POLR1E – Polymerase (RNA) I polypeptide E, 53kDa in Bos taurus [Q3SZ29]

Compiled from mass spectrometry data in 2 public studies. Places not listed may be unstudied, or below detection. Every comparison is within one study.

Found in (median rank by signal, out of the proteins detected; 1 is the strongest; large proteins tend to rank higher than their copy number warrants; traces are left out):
- MDBK cells (Bos taurus with Caprine alphaherpesvirus 1); #1400 of 3100 (1 study)
- MDBK cells; #1400 of 3100 (1 study)
- myoblasts; #2600 of 4800 (1 study)